MCRIP1 Mapk-regulated corepressor-interacting protein 1 in Gallus gallus [Q5ZIU1]

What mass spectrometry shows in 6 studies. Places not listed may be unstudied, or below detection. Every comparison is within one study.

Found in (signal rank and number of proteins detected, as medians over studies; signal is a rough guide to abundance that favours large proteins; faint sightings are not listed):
  DT40 cells; #2100 of 6100 (1 study)
  brain; #2300 of 6300 (1 study)
  chondrogenic micromass culture; #2300 of 5900 (1 study)
  bursa of Fabricius (Gallus gallus with Reticuloendotheliosis virus); #3800 of 5600 (1 study)

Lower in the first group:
  chondrogenic micromass cultures from chicken embryonic limb bud chondroprogenitor cells; day 15 vs day 1 of chondrogenic culture: quantified only in Day 1 (n=3)
  chondrogenic micromass cultures from chicken embryonic limb bud chondroprogenitor cells; day 6 vs day 1 of chondrogenic culture: quantified only in Day 1 (n=3)

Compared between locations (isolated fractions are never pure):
  Gallus gallus embryo cells; migrasomes (collagen) vs cell body: 1.4× lower (n=3)
  Gallus gallus embryo cells; migrasomes (trypsin) vs cell body: 1.5× lower (n=2)

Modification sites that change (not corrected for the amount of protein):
  S21 phosphorylation (Q5ZIU1): chicken embryos (blastoderm); cold storage at 16 °C for 1 day vs fresh: 1.4× lower (n=3)
  S21 phosphorylation (Q5ZIU1): chicken embryos (blastoderm); diapause (cold storage at 16 °C for about a week) vs fresh: 1.7× lower (n=3)